**possible chloroplast protein translocon component Tic62___(1 of 2) PTHR14194:SF71 - PRESTALK A DIFFERENTIATION PROTEIN A (TIC62) in Chlamydomonas reinhardtii [CHLRE_06g269050v5]**

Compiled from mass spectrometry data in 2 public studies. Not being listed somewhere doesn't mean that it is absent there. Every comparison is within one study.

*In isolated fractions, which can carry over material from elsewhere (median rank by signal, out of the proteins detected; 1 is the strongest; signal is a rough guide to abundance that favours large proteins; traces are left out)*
chloroplasts, low-density membrane  rank 13 of 210 (1 study)
chloroplasts, thylakoid membranes  rank 62 of 380 (1 study)

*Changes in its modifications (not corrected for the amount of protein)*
T70 phosphorylation (CHLRE_06g269050v5): high light for 24 h vs normal light — Chlamydomonas reinhardtii cells grown photoautotrophically in TP medium (strains CC-124, CC-125 and CC-4375 IFT46::YFP) — 1.8x lower (n=12)
T72 phosphorylation (CHLRE_06g269050v5): high light for 24 h vs normal light — Chlamydomonas reinhardtii cells grown photoautotrophically in TP medium (strains CC-124, CC-125 and CC-4375 IFT46::YFP) — 1.7x lower (n=12)